# SFH5 Phosphatidylinositol transfer protein SFH5 in Saccharomyces cerevisiae

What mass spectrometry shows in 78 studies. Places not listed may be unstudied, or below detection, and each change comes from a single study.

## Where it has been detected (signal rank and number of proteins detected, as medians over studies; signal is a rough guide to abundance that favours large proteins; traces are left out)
cultured cells — rank 1000 of 3300 (70 studies, middle half 800 to 1200)
meiotic cells — rank 1000 of 2600 (1 study)

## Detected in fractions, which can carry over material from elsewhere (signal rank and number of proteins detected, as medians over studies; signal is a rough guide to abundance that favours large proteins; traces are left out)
cultured cells, mitochondria — rank 540 of 2900 (4 studies, 310 to 700)
cultured cells, 6,000 g pellet — rank 680 of 4000 (1 study)
cultured cells, 3,000 g pellet — rank 710 of 3900 (1 study)
cultured cells, vacuoles — rank 520 of 2100 (1 study)
cultured cells, nucleus — rank 720 of 3400 (2 studies, 650 to 800)
cultured cells, crude membranes — rank 780 of 3500 (1 study)
cultured cells, 12,000 g pellet — rank 890 of 3600 (1 study)
cultured cells, 1,000 g pellet — rank 940 of 3900 (1 study)
cultured cells, insoluble fraction — rank 910 of 3200 (2 studies, 860 to 960)
cultured cells, 24,000 g pellet — rank 1000 of 3400 (1 study)

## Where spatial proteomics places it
cytosol — yeast cells

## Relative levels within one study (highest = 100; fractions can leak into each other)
fractions of cultured cells: crude membranes 100, whole 57, carbonate-washed membranes 51, ER membranes, Rtn1 immunoisolation 45
fractions of cultured cells: 6,000 g pellet 100, 3,000 g pellet 97, 1,000 g pellet 69, 12,000 g pellet 52, down to cytosol 17

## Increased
desiccated and rehydrated soluble fraction vs total lysate, in clarified lysate of Saccharomyces cerevisiae BY4742 cells from log-phase culture: 1.6x (n=3)

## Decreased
42 °C for 30 min vs 25 °C, in soluble fraction of Saccharomyces cerevisiae cultures: 1.9x (n=6)
42 °C for 60 min vs 25 °C, Hsf1-depleted Msn2/4-deleted cells, in Saccharomyces cerevisiae cells: 2.1x (n=3)
37 °C vs 23 °C in wild type, in mitochondria isolated from Saccharomyces cerevisiae YPH499 cells: 2.4x (n=4)